## RHTO_03543 (Acetyltransferase component of pyruvate dehydrogenase complex) in Rhodotorula toruloides

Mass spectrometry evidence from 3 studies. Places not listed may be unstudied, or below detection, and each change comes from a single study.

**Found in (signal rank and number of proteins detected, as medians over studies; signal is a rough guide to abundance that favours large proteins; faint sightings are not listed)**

- cultured cells  rank 110 of 2800 (3 studies, 67 to 200)

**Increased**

- 120 h stationary phase vs 48 h exponential phase — Rhodotorula toruloides cells grown on xylose in batch bioreactors — 1.6x (n=3)

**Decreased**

- xylose vs glucose as sole carbon source — Rhodotorula toruloides CBS 14 cells grown in batch bioreactor cultures under nitrogen limitation — 1.6x (n=3)